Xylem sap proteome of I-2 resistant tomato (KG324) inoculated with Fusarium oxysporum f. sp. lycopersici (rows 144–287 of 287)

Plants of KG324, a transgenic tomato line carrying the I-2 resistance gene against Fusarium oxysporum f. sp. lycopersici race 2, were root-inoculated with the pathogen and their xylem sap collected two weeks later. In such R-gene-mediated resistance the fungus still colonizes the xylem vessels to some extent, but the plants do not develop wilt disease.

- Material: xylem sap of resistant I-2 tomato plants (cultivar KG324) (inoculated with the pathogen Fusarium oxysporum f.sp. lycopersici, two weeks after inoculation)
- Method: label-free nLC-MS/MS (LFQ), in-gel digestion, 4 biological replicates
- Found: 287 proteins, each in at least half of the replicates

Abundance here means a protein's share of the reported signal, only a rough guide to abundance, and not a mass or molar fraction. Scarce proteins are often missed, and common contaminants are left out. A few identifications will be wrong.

144. K4CQ91, Uncharacterized protein | 0.047%
145. K4D358, Uncharacterized protein | 0.047%
146. K4CIG7, Uncharacterized protein | 0.046%
147. K4CBN7, Purple acid phosphatase | 0.044%
148. K4BX34, Fructose-bisphosphate aldolase | 0.043%
149. K4C2E8, Beta-hexosaminidase | 0.043%
150. K4CLQ0, Uncharacterized protein | 0.043%
151. K4DH42, Uncharacterized protein | 0.042%
152. K4C947, Uncharacterized protein | 0.042%
153. K4BAP4, Uncharacterized protein | 0.041%
154. K4C3A0, Uncharacterized protein | 0.04%
155. K4B553, Ferredoxin--NADP reductase | 0.039%
156. K4B7U9, Uncharacterized protein | 0.039%
157. Q08304, Polyphenol oxidase B, chloroplastic | 0.037%
158. K4DBC4, Aconitate hydratase | 0.037%
159. sodb, Superoxide dismutase | 0.037%
160. K4AYV3, Uncharacterized protein | 0.036%
161. K4B533, Uncharacterized protein | 0.035%
162. K4BP29, Alpha-galactosidase | 0.035%
163. K4C3T2, Uncharacterized protein | 0.035%
164. K4CRB9, Uncharacterized protein | 0.034%
165. K4CH57, Uncharacterized protein | 0.034%
166. K4CLQ7, Uncharacterized protein | 0.033%
167. K4B0D3, Uncharacterized protein | 0.033%
168. K4B172, Uncharacterized protein | 0.032%
169. K4BAP9, Ferredoxin--NADP reductase | 0.031%
170. K4CW40, Malate dehydrogenase | 0.031%
171. K4DBV2, Uncharacterized protein | 0.029%
172. K4AXX2, Uncharacterized protein | 0.027%
173. K4BYG6, Glyceraldehyde-3-phosphate dehydrogenase | 0.027%
174. K4B469, Uncharacterized protein | 0.027%
175. K4D9N5, Xyloglucan endotransglucosylase/hydrolase | 0.026%
176. K4BQ85, Uncharacterized protein | 0.026%
177. K4DD05, Uncharacterized protein | 0.026%
178. K4BCJ6, Peroxidase | 0.025%
179. K4CAF9, Carboxypeptidase | 0.025%
180. K4C2F3, Uncharacterized protein | 0.025%
181. K4B215, Uncharacterized protein | 0.024%
182. K4BJU1, Uncharacterized protein | 0.024%
183. K4BF11, Peroxidase | 0.024%
184. K4CWL0, Uncharacterized protein | 0.024%
185. K4B2L1, Uncharacterized protein | 0.023%
186. K4C994, Uncharacterized protein | 0.023%
187. K4D5H3, Peroxidase | 0.021%
188. K4AY49, Uncharacterized protein | 0.021%
189. K4DHE9, Uncharacterized protein | 0.021%
190. TCTP, Translationally-controlled tumor protein homolog | 0.021%
191. K4CFC3, Uncharacterized protein | 0.021%
192. K4B1G8, Uncharacterized protein | 0.02%
193. rbcL, Ribulose bisphosphate carboxylase large chain | 0.02%
194. K4CX04, Uncharacterized protein | 0.02%
195. K4CDN1, Uncharacterized protein | 0.019%
196. TD2, Threonine dehydratase 2 biosynthetic, chloroplastic | 0.019%
197. K4BMW0, Uncharacterized protein | 0.019%
198. K4BPB8, Uncharacterized protein | 0.018%
199. K4CLE1, Uncharacterized protein | 0.018%
200. K4BNM3, Uncharacterized protein | 0.018%
201. K4C726, Uncharacterized protein | 0.018%
202. K4BKF6, Aldose 1-epimerase | 0.018%
203. K4BAZ4, Peroxidase | 0.018%
204. K4CK47, Aspartate aminotransferase | 0.017%
205. K4C8H3, Uncharacterized protein | 0.017%
206. K4DHT7, Carboxypeptidase | 0.016%
207. sbt4b, SBT4B protein | 0.016%
208. K4BDB7, Uncharacterized protein | 0.016%
209. K4BV68, Uncharacterized protein | 0.016%
210. K4CEP2, Uncharacterized protein | 0.015%
211. K4BQ22, Uncharacterized protein | 0.015%
212. K4BD54, Peroxidase | 0.014%
213. SBPase, Chloroplast sedoheptulose-1,7-bisphosphatase | 0.014%
214. K4D1W4, Peroxidase | 0.013%
215. K4DCX9, Uncharacterized protein | 0.013%
216. K4CMQ6, Uncharacterized protein | 0.013%
217. K4DDL2, Uncharacterized protein | 0.013%
218. K4ATJ4, Peptidyl-prolyl cis-trans isomerase | 0.013%
219. K4D9Q9, Carboxypeptidase | 0.012%
220. K4B273, Uncharacterized protein | 0.012%
221. K4BPK4, Uncharacterized protein | 0.012%
222. K4D804, Uncharacterized protein | 0.012%
223. K4BVG7, Uncharacterized protein | 0.012%
224. K4D3L0, Peroxidase | 0.011%
225. K4BAW0, Fructose-bisphosphate aldolase | 0.011%
226. K4B3Y3, Uncharacterized protein | 0.011%
227. K4CCK4, Uncharacterized protein | 0.011%
228. NP24-I, Osmotin-like protein NP24-I | 0.01%
229. Q8GT30, Dihydrolipoyl dehydrogenase | 0.01%
230. K4D3V6, Uncharacterized protein | 0.0097%
231. LeXET2, Xyloglucan endotransglucosylase/hydrolase | 0.0093%
232. K4BE44, Uncharacterized protein | 0.0093%
233. K4CWP2, Beta-galactosidase | 0.0091%
234. K4B088, Uncharacterized protein | 0.0088%
235. K4BRG8, Uncharacterized protein | 0.0084%
236. K4CFD4, Aconitate hydratase | 0.0081%
237. K4CYB7, Uncharacterized protein | 0.0079%
238. K4CM66, Uncharacterized protein | 0.0076%
239. K4CPT2, Trehalase | 0.0076%
240. K4B989, Uncharacterized protein | 0.0076%
241. K4D3E4, Fructose-bisphosphate aldolase | 0.0074%
242. K4BI68, Uncharacterized protein | 0.0074%
243. K4CGQ4, Uncharacterized protein | 0.0073%
244. K4AXP3, Uncharacterized protein | 0.0072%
245. K4B3X5, Uncharacterized protein | 0.0072%
246. K4D1S4, Uncharacterized protein | 0.0071%
247. K4BIL3, Uncharacterized protein | 0.007%
248. K4ATR4, Carboxypeptidase | 0.0069%
249. K4BUA1, Uncharacterized protein | 0.0067%
250. SODCP.2, Superoxide dismutase [Cu-Zn], chloroplastic | 0.0065%
251. K4CBC8, Uncharacterized protein | 0.0065%
252. K4CRS5, Uncharacterized protein | 0.0064%
253. K4C095, Uncharacterized protein | 0.0063%
254. K4C3U1, Uncharacterized protein | 0.0061%
255. K4C6V9, Uncharacterized protein | 0.0058%
256. K4AYP9, Uncharacterized protein | 0.0057%
257. K4C757, alpha-1,2-Mannosidase | 0.0055%
258. K4BAZ3, Peroxidase | 0.0053%
259. K4CL50, Uncharacterized protein | 0.0051%
260. K4BA95, Thioredoxin reductase | 0.0048%
261. K4BYN1, Uncharacterized protein | 0.0044%
262. K4D601, Uncharacterized protein | 0.0043%
263. GPI, Glucose-6-phosphate isomerase | 0.0043%
264. K4CCH4, Pectinesterase | 0.0043%
265. Cel1, Endoglucanase | 0.0043%
266. K4CBC7, Uncharacterized protein | 0.0042%
267. K4BUA4, Uncharacterized protein | 0.0042%
268. K4D4G1, Uncharacterized protein | 0.0034%
269. P47921, Nucleoside diphosphate kinase | 0.0034%
270. PSBP, Oxygen-evolving enhancer protein 2, chloroplastic | 0.0031%
271. K4BB24, Uncharacterized protein | 0.003%
272. K4DCV3, Malate dehydrogenase | 0.003%
273. K4BEX5, Uncharacterized protein | 0.0028%
274. K4B7U5, Uncharacterized protein | 0.0027%
275. LOC101268410, glucan endo-1,3-beta-D-glucosidase | 0.0027%
276. K4DA02, Uncharacterized protein | 0.0026%
277. K4BNU8, Uncharacterized protein | 0.0024%
278. CAT1, Catalase isozyme 1 | 0.0018%
279. K4C0T5, Peroxidase | 0.0017%
280. K4BL06, Uncharacterized protein | 0.0017%
281. K4D9R9, Uncharacterized protein | 0.0015%
282. K4D738, Uncharacterized protein | 0.0013%
283. K4C6W9, Uncharacterized protein | 0.0013%
284. K4BK30, Uncharacterized protein | 0.0012%
285. K4B8E7, Uncharacterized protein | 0.001%
286. K4CX24, Uncharacterized protein | 0.001%
287. K4BBM6, Peroxidase | 0.00096%